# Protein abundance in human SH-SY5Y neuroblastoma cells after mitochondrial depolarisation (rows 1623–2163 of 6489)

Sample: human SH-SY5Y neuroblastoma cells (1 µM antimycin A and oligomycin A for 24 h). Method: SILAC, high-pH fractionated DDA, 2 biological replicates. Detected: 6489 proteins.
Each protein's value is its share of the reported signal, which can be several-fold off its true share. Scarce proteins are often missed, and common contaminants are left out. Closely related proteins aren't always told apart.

gene,protein,share (ppm)
CTBP1,C-terminal-binding protein 1,77
SEPTIN5,Septin-5,77
CUX1,Homeobox protein cut-like,77
BYSL,Bystin,77
NUP62,Nuclear pore glycoprotein p62,77
CCDC124,Coiled-coil domain-containing protein 124,77
EIF4E,Eukaryotic translation initiation factor 4E,77
SKIC2,Superkiller complex protein 2,77
ZMYM2,Zinc finger MYM-type protein 2,77
MAD1L1,Mitotic spindle assembly checkpoint protein MAD1,77
RBM12B,RNA-binding protein 12B,77
SRRM1,Serine/arginine repetitive matrix protein 1,77
CSNK2A2,Casein kinase II subunit alpha',77
PLCB3,"1-phosphatidylinositol 4,5-bisphosphate phosphodiesterase beta-3",77
TKFC,Triokinase/FMN cyclase,76
OSBP,Oxysterol-binding protein 1,76
UQCRFS1/UQCRFS1P1,"Cytochrome b-c1 complex subunit Rieske, mitochondrial",76
FDFT1,Squalene synthase,76
LSM8,U6 snRNA-associated Sm-like protein LSm8,76
RPRD1A,Regulation of nuclear pre-mRNA domain-containing protein 1A,76
PWP2,Periodic tryptophan protein 2 homolog,76
BRD4,Bromodomain-containing protein 4,76
ATP6V1D,V-type proton ATPase subunit D,76
NHERF1,Na(+)/H(+) exchange regulatory cofactor NHE-RF1,76
ATL1,Atlastin-1,76
ADSL,Adenylosuccinate lyase,75
NKIRAS1,NF-kappa-B inhibitor-interacting Ras-like protein 1,75
MAP1LC3B/MAP1LC3B2,Microtubule-associated protein 1 light chain 3 beta,75
ATP6V0D1,V-type proton ATPase subunit d 1,75
ALDH1B1,"Aldehyde dehydrogenase X, mitochondrial",75
PES1,Pescadillo homolog,75
PUS7,Pseudouridylate synthase 7 homolog,75
NDUFA10,"NADH dehydrogenase [ubiquinone] 1 alpha subcomplex subunit 10, mitochondrial",75
SLC25A22,Mitochondrial glutamate carrier 1,75
CHORDC1,Cysteine and histidine-rich domain-containing protein 1,75
CUL5,Cullin-5,75
GATAD2B,Transcriptional repressor p66-beta,75
SEC24D,Protein transport protein Sec24D,75
EBNA1BP2,Probable rRNA-processing protein EBP2,75
RAB3A,Ras-related protein Rab-3A,75
SEPHS1,"Selenide, water dikinase 1",74
ABCF2,ATP-binding cassette sub-family F member 2,74
TFCP2,Alpha-globin transcription factor CP2,74
GAPVD1,GTPase-activating protein and VPS9 domain-containing protein 1,74
EIF2B3,Translation initiation factor eIF2B subunit gamma,74
MRPL4,Large ribosomal subunit protein uL4m,74
COLGALT1,Procollagen galactosyltransferase 1,74
EBP,"3-beta-hydroxysteroid-Delta(8),Delta(7)-isomerase",74
CSK,Tyrosine-protein kinase CSK,73
ODF2,Outer dense fiber protein 2,73
SMARCAD1,SWI/SNF-related matrix-associated actin-dependent regulator of chromatin subfamily A containing DEAD/H box 1,73
LSM3,U6 snRNA-associated Sm-like protein LSm3,73
MEX3D/MEX3B,RNA-binding protein MEX3D,73
NENF,Neudesin,73
LAMP1,Lysosome-associated membrane glycoprotein 1,73
RDH11,Retinol dehydrogenase 11,73
CUL4B,Cullin-4B,73
RUFY3,Protein RUFY3,73
LSM6,U6 snRNA-associated Sm-like protein LSm6,73
LSM7,U6 snRNA-associated Sm-like protein LSm7,73
PGRMC2,Membrane-associated progesterone receptor component 2,73
RAB18,Ras-related protein Rab-18,73
UTP15,U3 small nucleolar RNA-associated protein 15 homolog,73
OGT,UDP-N-acetylglucosamine--peptide N-acetylglucosaminyltransferase 110 kDa subunit,73
ZYX,Zyxin,73
DNAJC10,DnaJ homolog subfamily C member 10,72
LSM2,U6 snRNA-associated Sm-like protein LSm2,72
ZC3H14,Zinc finger CCCH domain-containing protein 14,72
NCLN,BOS complex subunit NCLN,72
NUP188,Nucleoporin NUP188,72
PMPCB,Mitochondrial-processing peptidase subunit beta,72
NELFA,Negative elongation factor A,72
AMPD2,AMP deaminase 2,72
WDR75,WD repeat-containing protein 75,72
RBFOX2,RNA binding protein fox-1 homolog 2,71
RBM17,Splicing factor 45,71
RFC5,Replication factor C subunit 5,71
TPM2,Tropomyosin beta chain,71
CDK11B/CDK11A,Cyclin-dependent kinase 11B,71
PPIG,Peptidyl-prolyl cis-trans isomerase G,71
MPHOSPH10,U3 small nucleolar ribonucleoprotein protein MPP10,71
GALE,UDP-glucose 4-epimerase,71
STUB1,E3 ubiquitin-protein ligase CHIP,70
UFL1,E3 UFM1-protein ligase 1,70
THYN1,Thymocyte nuclear protein 1,70
SDHB,"Succinate dehydrogenase [ubiquinone] iron-sulfur subunit, mitochondrial",70
UBE2K,Ubiquitin-conjugating enzyme E2 K,70
CNPY3,Protein canopy homolog 3,70
TMED9,Transmembrane emp24 domain-containing protein 9,70
LIG1,DNA ligase 1,70
RNF20,E3 ubiquitin-protein ligase BRE1A,70
MAP2K6,Dual specificity mitogen-activated protein kinase kinase 6,70
PPP1R12A,Protein phosphatase 1 regulatory subunit 12A,70
EEF1E1,Eukaryotic translation elongation factor 1 epsilon-1,70
RBM22,Pre-mRNA-splicing factor RBM22,70
XPR1,Solute carrier family 53 member 1,70
SAFB2,Scaffold attachment factor B2,70
HDAC1,Histone deacetylase 1,70
NCOA5,Nuclear receptor coactivator 5,70
PLCXD3,PI-PLC X domain-containing protein 3,70
USP10,Ubiquitin carboxyl-terminal hydrolase 10,70
DIABLO,Diablo IAP-binding mitochondrial protein,70
MLEC,Malectin,70
BCCIP,BRCA2 and CDKN1A-interacting protein,70
JPT2,Jupiter microtubule associated homolog 2,70
CHD1,Chromodomain-helicase-DNA-binding protein 1,70
BIRC6,Dual E2 ubiquitin-conjugating enzyme/E3 ubiquitin-protein ligase BIRC6,70
STRN,Striatin,69
DST,Dystonin,69
TMED2,Transmembrane emp24 domain-containing protein 2,69
MYL1/MYL3,"Myosin light chain 1/3, skeletal muscle isoform",69
CASP3,Caspase-3,69
ATL2,Atlastin-2,69
CACNA2D2,Calcium voltage-gated channel auxiliary subunit alpha2delta 2,69
KDM3B,Lysine-specific demethylase 3B,69
NOL10,Nucleolar protein 10,69
QPRT,Nicotinate-nucleotide pyrophosphorylase [carboxylating],69
GLYR1,Cytokine-like nuclear factor N-PAC,69
PDGFRB,Platelet-derived growth factor receptor beta,69
MOV10,Helicase MOV-10,69
ARHGEF2,Rho guanine nucleotide exchange factor 2,69
SCAF4,SR-related and CTD-associated factor 4,69
GAR1,H/ACA ribonucleoprotein complex subunit 1,69
NOL11,Nucleolar protein 11,69
HIBCH,"3-hydroxyisobutyryl-CoA hydrolase, mitochondrial",68
TMX1,Thioredoxin-related transmembrane protein 1,68
NOL9,Polynucleotide 5'-hydroxyl-kinase NOL9,68
DHCR24,Delta(24)-sterol reductase,68
CHMP4B,Charged multivesicular body protein 4b,68
PPA2,"Inorganic pyrophosphatase 2, mitochondrial",68
GIGYF2,GRB10-interacting GYF protein 2,68
SBDS,Ribosome maturation protein SBDS,68
CHID1,Chitinase domain-containing protein 1,68
BPTF,Nucleosome-remodeling factor subunit BPTF,68
RAB8A,Ras-related protein Rab-8A,68
PAK4,Serine/threonine-protein kinase PAK 4,68
GOLIM4,Golgi integral membrane protein 4,68
S100A6,Protein S100-A6,68
ELP2,Elongator complex protein 2,68
RBM26,RNA-binding protein 26,68
FBLL1,RNA 2'-O-methyltransferase FBLL1,68
CNTFR,Ciliary neurotrophic factor receptor subunit alpha,67
MRPL39,Large ribosomal subunit protein mL39,67
GRPEL1,"GrpE protein homolog 1, mitochondrial",67
ZPR1,Zinc finger protein ZPR1,67
NOP14,Nucleolar protein 14,67
CTNNA2,Catenin alpha-2,67
CORO1A,Coronin-1A,67
WDR11,WD repeat-containing protein 11,67
NHP2,H/ACA ribonucleoprotein complex subunit 2,67
LPCAT1,Lysophosphatidylcholine acyltransferase 1,67
ARHGEF7,Rho guanine nucleotide exchange factor 7,67
NIPSNAP2,Protein NipSnap homolog 2,67
NR2F1,COUP transcription factor 1,66
HEXB,Beta-hexosaminidase subunit beta,66
RRP9,U3 small nucleolar RNA-interacting protein 2,66
BID,BH3-interacting domain death agonist,66
ADD2,Beta-adducin,66
GNS,N-acetylglucosamine-6-sulfatase,66
CLASP2,CLIP-associating protein 1,66
PTCD3,Small ribosomal subunit protein mS39,66
NELFCD,Negative elongation factor C/D,66
NIF3L1,NIF3-like protein 1,66
M0QYT0,RRM domain-containing protein,66
CAMK2D,Calcium/calmodulin-dependent protein kinase type II subunit delta,66
THUMPD1,THUMP domain-containing protein 1,66
POFUT1,GDP-fucose protein O-fucosyltransferase 1,66
ADK,Adenosine kinase,66
DNAJC11,DnaJ homolog subfamily C member 11,66
UROD,Uroporphyrinogen decarboxylase,66
ILKAP,Integrin-linked kinase-associated serine/threonine phosphatase 2C,66
TMA7,Translation machinery-associated protein 7,66
RNF40,E3 ubiquitin-protein ligase BRE1B,66
SFSWAP,"Splicing factor, suppressor of white-apricot homolog",65
SHC1,SHC-transforming protein 1,65
INTS3,Integrator complex subunit 3,65
BROX,BRO1 domain-containing protein BROX,65
SH3PXD2B,SH3 and PX domain-containing protein 2B,65
WDHD1,WD repeat and HMG-box DNA-binding protein 1,65
DYNLT1,Dynein light chain Tctex-type 1,65
PGRMC1,Membrane-associated progesterone receptor component 1,65
FARP1,"FERM, ARHGEF and pleckstrin domain-containing protein 1",65
PRPSAP1,Phosphoribosyl pyrophosphate synthase-associated protein 1,65
ARFGEF1,Brefeldin A-inhibited guanine nucleotide-exchange protein 1,65
PLRG1,Pleiotropic regulator 1,65
GTF3C2,General transcription factor 3C polypeptide 2,64
DNAJC13,DnaJ homolog subfamily C member 13,64
ROCK2,Rho-associated protein kinase 2,64
ZC3H4,Zinc finger CCCH domain-containing protein 4,64
THEM6,Protein THEM6,64
SUGT1,Protein SGT1 homolog,64
IRF2BP2,Interferon regulatory factor 2-binding protein 2,64
FLNC,Filamin-C,64
CTPS2,CTP synthase 2,64
PPP1R9A,Neurabin-1,64
RTCA,RNA 3'-terminal phosphate cyclase,64
SMN1,Survival motor neuron protein,64
ALDH3A2,Aldehyde dehydrogenase family 3 member A2,64
ORC3,Origin recognition complex subunit 3,64
PRKAR2B,cAMP-dependent protein kinase type II-beta regulatory subunit,64
NOC4L,Nucleolar complex protein 4 homolog,63
RANBP3,Ran-binding protein 3,63
VPS4B,Vacuolar protein sorting-associated protein 4B,63
RAB21,Ras-related protein Rab-21,63
SV2A,Synaptic vesicle glycoprotein 2A,63
PPP3CA,Protein phosphatase 3 catalytic subunit alpha,63
NTPCR,Cancer-related nucleoside-triphosphatase,63
ZNF207,BUB3-interacting and GLEBS motif-containing protein ZNF207,63
EXOSC3,Exosome complex component RRP40,63
DCTPP1,dCTP pyrophosphatase 1,63
DDX52,Probable ATP-dependent RNA helicase DDX52,63
DDX20,Probable ATP-dependent RNA helicase DDX20,63
EIF2B4,Translation initiation factor eIF2B subunit delta,63
PPP1R14B,Protein phosphatase 1 regulatory subunit 14B,63
PIR,Pirin,63
TMSB15B/TMSB15A,Thymosin beta-15B,62
INTS1,Integrator complex subunit 1,62
ACBD3,Golgi resident protein GCP60,62
TBC1D5,TBC1 domain family member 5,62
CRNKL1,Crooked neck-like protein 1,62
SNX1,Sorting nexin-1,62
UBE2V1,Ubiquitin-conjugating enzyme E2 variant 1,62
AKAP12,A-kinase anchor protein 12,62
NEK9,Serine/threonine-protein kinase Nek9,62
LRRC40,Leucine-rich repeat-containing protein 40,62
CLINT1,Clathrin interactor 1,62
BRD3,Bromodomain-containing protein 3,62
FAF1,FAS-associated factor 1,62
THOC1,THO complex subunit 1,62
WDR46,WD repeat-containing protein 46,62
FLAD1,FAD synthase,62
VRK1,Serine/threonine-protein kinase VRK1,61
IDE,Insulin-degrading enzyme,61
RIC8A,Chaperone Ric-8A,61
NDRG3,Protein NDRG3,61
PRKRA,Interferon-inducible double-stranded RNA-dependent protein kinase activator A,61
TBL1XR1,F-box-like/WD repeat-containing protein TBL1XR1,61
STT3B,Dolichyl-diphosphooligosaccharide--protein glycosyltransferase subunit STT3B,61
CTSC,Dipeptidyl peptidase 1,61
TRMT1L,tRNA (guanine(27)-N(2))-dimethyltransferase,61
SPCS3,Signal peptidase complex subunit 3,61
GNPNAT1,Glucosamine 6-phosphate N-acetyltransferase,61
MFAP2,Microfibrillar-associated protein 2,61
GRIPAP1,GRIP1-associated protein 1,61
EPN1,Epsin-1,61
UQCRB,Cytochrome b-c1 complex subunit 7,61
EDC3,Enhancer of mRNA-decapping protein 3,61
TIAL1,Nucleolysin TIAR,61
TM9SF3,Transmembrane 9 superfamily member 3,61
NDUFA5,NADH dehydrogenase [ubiquinone] 1 alpha subcomplex subunit 5,61
MBD3,Methyl-CpG-binding domain protein 3,61
PI4K2A,Phosphatidylinositol 4-kinase type 2-alpha,61
CISD2,CDGSH iron-sulfur domain-containing protein 2,60
BAX,Apoptosis regulator BAX,60
MTX1,Metaxin-1,60
ADD3,Gamma-adducin,60
UBA5,Ubiquitin-like modifier-activating enzyme 5,60
MTCL3,Microtubule cross-linking factor 3,60
METTL3,N(6)-adenosine-methyltransferase catalytic subunit METTL3,60
XRCC1,DNA repair protein XRCC1,60
PSMD9,26S proteasome non-ATPase regulatory subunit 9,60
CMAS,N-acylneuraminate cytidylyltransferase,60
FN3KRP,Ketosamine-3-kinase,60
TSG101,Tumor susceptibility gene 101 protein,60
AKR7A2,Aflatoxin B1 aldehyde reductase member 2,60
EXOSC7,Exosome complex component RRP42,60
YTHDF3,YTH domain-containing family protein 3,60
THOC5,THO complex subunit 5,60
CPE,Carboxypeptidase E,59
USP47,Ubiquitin carboxyl-terminal hydrolase 47,59
VAMP3,Vesicle-associated membrane protein 3,59
SPCS1,Signal peptidase complex subunit 1,59
DNTTIP2,Deoxynucleotidyltransferase terminal-interacting protein 2,59
EPS15L1,Epidermal growth factor receptor substrate 15-like 1,59
WASHC5,WASH complex subunit 5,59
GALNT2,Polypeptide N-acetylgalactosaminyltransferase 2,59
ANO6,Anoctamin-6,59
PLXNB2,Plexin-B2,59
SIPA1L1,Signal-induced proliferation-associated 1-like protein 1,59
AIDA,"Axin interactor, dorsalization-associated protein",59
STAG1,Cohesin subunit SA-1,59
VPS35L,VPS35 endosomal protein-sorting factor-like,59
SNX4,Sorting nexin-4,59
ERGIC1,Endoplasmic reticulum-Golgi intermediate compartment protein 1,59
DCAKD,Dephospho-CoA kinase domain-containing protein,59
SORCS1,VPS10 domain-containing receptor SorCS1,59
CHLSN,Protein cholesin,59
ZMPSTE24,CAAX prenyl protease 1 homolog,59
DDX24,ATP-dependent RNA helicase DDX24,59
HIP1,Huntingtin-interacting protein 1,58
SEC24B,Protein transport protein Sec24B,58
LAS1L,Ribosomal biogenesis protein LAS1L,58
GTF3C5,General transcription factor 3C polypeptide 5,58
RPRD2,Regulation of nuclear pre-mRNA domain-containing protein 2,58
PYCR2,Pyrroline-5-carboxylate reductase 2,58
AUP1,Lipid droplet-regulating VLDL assembly factor AUP1,58
PANK4,4'-phosphopantetheine phosphatase,58
CSTF2,Cleavage stimulation factor subunit 2,58
RTF1,RNA polymerase-associated protein RTF1 homolog,58
ANXA11,Annexin A11,58
SREK1,Splicing regulatory glutamine/lysine-rich protein 1,58
ANKFY1,Rabankyrin-5,58
BUD31,Protein BUD31 homolog,58
HTT,Huntingtin,58
LPIN1,Phosphatidate phosphatase LPIN1,58
HINT2,Adenosine 5'-monophosphoramidase HINT2,57
ADAM22,Disintegrin and metalloproteinase domain-containing protein 22,57
RNASEH2A,Ribonuclease H2 subunit A,57
RPL37,Large ribosomal subunit protein eL37,57
PPP4R3A,Serine/threonine-protein phosphatase 4 regulatory subunit 3A,57
GAL,Galanin peptides,57
SCG2,Secretogranin-2,57
GORASP2,Golgi reassembly-stacking protein 2,57
KIFBP,KIF-binding protein,57
ARPC1B,Actin-related protein 2/3 complex subunit 1B,57
IDH3B,"Isocitrate dehydrogenase [NAD] subunit beta, mitochondrial",57
RB1,Retinoblastoma-associated protein,57
PSMB7,Proteasome subunit beta type-7,56
WTAP,Pre-mRNA-splicing regulator WTAP,56
FNBP1L,Formin-binding protein 1-like,56
PPP1R9B,Neurabin-2,56
VPS4A,Vacuolar protein sorting-associated protein 4A,56
M6PR,Cation-dependent mannose-6-phosphate receptor,56
RBBP5,Retinoblastoma-binding protein 5,56
EFL1,Elongation factor-like GTPase 1,56
PRRC2A,Protein PRRC2A,56
TFAP2B,Transcription factor AP-2-beta,56
NUP54,Nucleoporin p54,55
ISOC2,Isochorismatase domain-containing protein 2,55
DHPS,Deoxyhypusine synthase,55
ABI2,Abl interactor 2,55
KBTBD11,Kelch repeat and BTB domain-containing protein 11,55
MRPS9,Small ribosomal subunit protein uS9m,55
AAAS,Aladin,55
LSM5,U6 snRNA-associated Sm-like protein LSm5,55
USP24,Ubiquitin carboxyl-terminal hydrolase 24,55
FKBP5,Peptidyl-prolyl cis-trans isomerase FKBP5,55
ARHGAP36,Rho GTPase-activating protein 36,55
POLR2E,"DNA-directed RNA polymerases I, II, and III subunit RPABC1",55
THY1,Thy-1 membrane glycoprotein,55
MARCKSL1,MARCKS-related protein,55
RBM15,RNA-binding protein 15,55
EIPR1,EARP and GARP complex-interacting protein 1,55
IRF2BPL,Probable E3 ubiquitin-protein ligase IRF2BPL,55
VAC14,Protein VAC14 homolog,55
MCMBP,Mini-chromosome maintenance complex-binding protein,55
ADPRS,ADP-ribosylhydrolase ARH3,55
RNF2,E3 ubiquitin-protein ligase RING2,55
UGP2,UTP--glucose-1-phosphate uridylyltransferase,54
TIMM13,Mitochondrial import inner membrane translocase subunit Tim13,54
RABGGTA,Geranylgeranyl transferase type-2 subunit alpha,54
DCTN4,Dynactin subunit 4,54
RTN3,Reticulon-3,54
ABCC1,Multidrug resistance-associated protein 1,54
FANCI,Fanconi anemia group I protein,54
SEC61B,Protein transport protein Sec61 subunit beta,54
TUBGCP2,Gamma-tubulin complex component 2,54
AS3MT,Arsenite methyltransferase,54
RUFY1,RUN and FYVE domain-containing protein 1,54
SUN1,SUN domain-containing protein 1,54
AKT1,RAC-alpha serine/threonine-protein kinase,54
TJP1,Tight junction protein 1,54
PSMD10,26S proteasome non-ATPase regulatory subunit 10,54
ARID1B,AT-rich interactive domain-containing protein 1B,54
VPS26B,Vacuolar protein sorting-associated protein 26B,53
RCN1,Reticulocalbin-1,53
SPTLC1,Serine palmitoyltransferase 1,53
MTHFD1L,"Monofunctional C1-tetrahydrofolate synthase, mitochondrial",53
PTGES2,Prostaglandin E synthase 2,53
TPPP3,Tubulin polymerization-promoting protein family member 3,53
ARPC1A,Actin-related protein 2/3 complex subunit 1A,53
EEFSEC,Selenocysteine-specific elongation factor,53
ARL6IP5,PRA1 family protein 3,53
NT5DC2,5'-nucleotidase domain-containing protein 2,53
KRR1,KRR1 small subunit processome component homolog,53
HSPA14,Heat shock 70 kDa protein 14,53
PTBP2,Polypyrimidine tract-binding protein 2,53
SYNJ2BP,Synaptojanin-2-binding protein,53
VIRMA,Protein virilizer homolog,53
CD2BP2,CD2 antigen cytoplasmic tail-binding protein 2,53
MRI1,Methylthioribose-1-phosphate isomerase,53
TACO1,Translational activator of cytochrome c oxidase 1,53
PSPH,Phosphoserine phosphatase,53
ATP2B1,Plasma membrane calcium-transporting ATPase 1,53
PRKAA1,5'-AMP-activated protein kinase catalytic subunit alpha-1,53
DR1,Protein Dr1,53
NCBP2,Nuclear cap-binding protein subunit 2,53
GNPAT,Dihydroxyacetone phosphate acyltransferase,53
NUCB2,Nucleobindin-2,53
NUP35,Nucleoporin NUP35,53
ZRANB2,Zinc finger Ran-binding domain-containing protein 2,53
MRPS27,Small ribosomal subunit protein mS27,53
PPM1F,Protein phosphatase 1F,53
EIF1,Eukaryotic translation initiation factor 1,53
PPHLN1,Periphilin-1,52
TRMT6,tRNA (adenine(58)-N(1))-methyltransferase non-catalytic subunit TRM6,52
WASL,Actin nucleation-promoting factor WASL,52
DCTN3,Dynactin subunit 3,52
HYPK,Huntingtin-interacting protein K,52
TIMM44,Mitochondrial import inner membrane translocase subunit TIM44,52
PNKP,Bifunctional polynucleotide phosphatase/kinase,52
ZC3H15,Zinc finger CCCH domain-containing protein 15,52
GTPBP1,GTP-binding protein 1,52
SRP19,Signal recognition particle 19 kDa protein,52
BIN1,Myc box-dependent-interacting protein 1,52
PAIP1,Polyadenylate-binding protein-interacting protein 1,52
IWS1,Protein IWS1 homolog,52
MYO5A,Unconventional myosin-Va,52
MINPP1,Multiple inositol polyphosphate phosphatase 1,51
NLN,"Neurolysin, mitochondrial",51
DLG1,Disks large homolog 1,51
LCLAT1,Lysocardiolipin acyltransferase 1,51
GAP43,Neuromodulin,51
NOVA2,RNA-binding protein Nova-2,51
VPS11,Vacuolar protein sorting-associated protein 11 homolog,51
PFDN4,Prefoldin subunit 4,51
MAP1A,Microtubule-associated protein 1A,51
SUCLG2,"Succinate--CoA ligase [GDP-forming] subunit beta, mitochondrial",51
MRPS34,Small ribosomal subunit protein mS34,51
SLK,STE20-like serine/threonine-protein kinase,51
HBS1L,HBS1-like protein,51
PRKCA,Protein kinase C alpha type,51
RAB39A,Ras-related protein Rab-39A,51
LRP1,Prolow-density lipoprotein receptor-related protein 1,51
NUP43,Nucleoporin Nup43,51
NMD3,60S ribosomal export protein NMD3,51
RELA,Transcription factor p65,51
MPDU1,Mannose-P-dolichol utilization defect 1 protein,50
WBP2,WW domain-binding protein 2,50
CIAO1,Probable cytosolic iron-sulfur protein assembly protein CIAO1,50
ITGA1,Integrin alpha-1,50
MRPS22,Small ribosomal subunit protein mS22,50
VPS28,Vacuolar protein sorting-associated protein 28 homolog,50
ASH2L,Set1/Ash2 histone methyltransferase complex subunit ASH2,50
CRTAP,Cartilage-associated protein,50
PNPT1,"Polyribonucleotide nucleotidyltransferase 1, mitochondrial",50
WDR77,Methylosome protein WDR77,50
NIFK,MKI67 FHA domain-interacting nucleolar phosphoprotein,50
DNAAF5,Dynein axonemal assembly factor 5,50
THOC6,THO complex subunit 6,50
LIN7C,Protein lin-7 homolog C,50
ARL1,ADP-ribosylation factor-like protein 1,50
GLDC,"Glycine dehydrogenase (decarboxylating), mitochondrial",50
GOLGB1,Golgin subfamily B member 1,50
MFAP1,Microfibrillar-associated protein 1,50
FHOD1,FH1/FH2 domain-containing protein 1,50
MAGT1,Dolichyl-diphosphooligosaccharide--protein glycosyltransferase subunit MAGT1,50
TIMM9,Mitochondrial import inner membrane translocase subunit Tim9,50
TBRG4,FAST kinase domain-containing protein 4,50
IGF1R,Insulin-like growth factor 1 receptor,50
PROX1,Prospero homeobox protein 1,50
AARSD1,Alanyl-tRNA editing protein Aarsd1,50
MTX2,Metaxin-2,50
PMM2,Phosphomannomutase 2,50
RAB3D,Ras-related protein Rab-3D,49
COPS7B,COP9 signalosome complex subunit 7b,49
HMGN4,High mobility group nucleosome-binding domain-containing protein 4,49
NAA50,N-alpha-acetyltransferase 50,49
RAD23A,UV excision repair protein RAD23 homolog A,49
TUBGCP3,Gamma-tubulin complex component 3,49
NME4,"Nucleoside diphosphate kinase, mitochondrial",49
CCT6B,T-complex protein 1 subunit zeta-2,49
PBDC1,Protein PBDC1,49
TCAF1,TRPM8 channel-associated factor 1,49
PIN4,Peptidyl-prolyl cis-trans isomerase NIMA-interacting 4,49
CZIB,CXXC motif containing zinc binding protein,49
UBLCP1,Ubiquitin-like domain-containing CTD phosphatase 1,49
DCK,Deoxycytidine kinase,49
DHX38,Pre-mRNA-splicing factor ATP-dependent RNA helicase PRP16,49
RPS27L,Ribosomal protein eS27-like,49
UFC1,Ubiquitin-fold modifier-conjugating enzyme 1,49
PAPOLA,Poly(A) polymerase alpha,49
TRIM24,Transcription intermediary factor 1-alpha,49
NOP16,Nucleolar protein 16,49
ERC1,ELKS/Rab6-interacting/CAST family member 1,49
MAPK8IP3,C-Jun-amino-terminal kinase-interacting protein 3,49
UTP4,U3 small nucleolar RNA-associated protein 4 homolog,49
DNAJC2,DnaJ homolog subfamily C member 2,49
GTF2F1,General transcription factor IIF subunit 1,49
ACTL6B,Actin-like protein 6B,49
SMPD4,Sphingomyelin phosphodiesterase 4,49
EXOC1,Exocyst complex component 1,49
LYAR,Cell growth-regulating nucleolar protein,48
CHD7,Chromodomain-helicase-DNA-binding protein 7,48
STAM,Signal transducing adapter molecule 1,48
VPS45,Vacuolar protein sorting-associated protein 45,48
HMOX2,Heme oxygenase 2,48
NDC1,Nucleoporin NDC1,48
OSBPL8,Oxysterol-binding protein-related protein 8,48
STAU2,Double-stranded RNA-binding protein Staufen homolog 2,48
ATP5MK,"ATP synthase F(0) complex subunit k, mitochondrial",48
CLPTM1L,Lipid scramblase CLPTM1L,48
CUL2,Cullin-2,48
PALS2,Protein PALS2,48
NELFE,Negative elongation factor E,48
TMX2,Thioredoxin-related transmembrane protein 2,48
POLDIP3,Polymerase delta-interacting protein 3,48
GNG4,Guanine nucleotide-binding protein G(I)/G(S)/G(O) subunit gamma-4,48
PREB,Guanine nucleotide-exchange factor SEC12,48
METTL13,eEF1A lysine and N-terminal methyltransferase,48
MED23,Mediator of RNA polymerase II transcription subunit 23,48
FOXK1,Forkhead box protein K1,48
TXLNA,Alpha-taxilin,48
WDR26,WD repeat-containing protein 26,48
ECI2,Enoyl-CoA delta isomerase 2,48
UBXN7,UBX domain-containing protein 7,48
PDCD10,Programmed cell death protein 10,48
SLC1A5,Neutral amino acid transporter B(0),48
EPB41L5,Band 4.1-like protein 5,48
QNG1,Queuosine 5'-phosphate N-glycosylase/hydrolase,48
PICALM,Phosphatidylinositol-binding clathrin assembly protein,48
LGALS3BP,Galectin-3-binding protein,47
DIDO1,Death-inducer obliterator 1,47
SDF2L1,Stromal cell-derived factor 2-like protein 1,47
FAM50A,Protein FAM50A,47
CETN2,Centrin-2,47
PQBP1,Polyglutamine-binding protein 1,47
ARHGAP17,Rho GTPase-activating protein 17,47
GSK3A,Glycogen synthase kinase-3 alpha,47
CDS2,Phosphatidate cytidylyltransferase 2,47
UBE2Z,Ubiquitin-conjugating enzyme E2 Z,47
THOC3,THO complex subunit 3,47
DHCR7,7-dehydrocholesterol reductase,47
CD81,CD81 antigen,47
DCAF13,DDB1- and CUL4-associated factor 13,47
MAK16,Protein MAK16 homolog,47
UBFD1,Ubiquitin domain-containing protein UBFD1,47
LNPK,Endoplasmic reticulum junction formation protein lunapark,47
BCAT2,"Branched-chain-amino-acid aminotransferase, mitochondrial",47
AATF,Protein AATF,47
VPS36,Vacuolar protein-sorting-associated protein 36,47
POLR3A,DNA-directed RNA polymerase III subunit RPC1,47
MYO18A,Unconventional myosin-XVIIIa,47
DIS3L2,DIS3-like exonuclease 2,47
ZC3H18,Zinc finger CCCH domain-containing protein 18,47
FAM162A,Protein FAM162A,46
GPSM1,G-protein-signaling modulator 1,46
ANKRD17,Ankyrin repeat domain-containing protein 17,46
SMARCD2,SWI/SNF-related matrix-associated actin-dependent regulator of chromatin subfamily D member 2,46
MAPRE2,Microtubule-associated protein RP/EB family member 2,46
GFUS,GDP-L-fucose synthase,46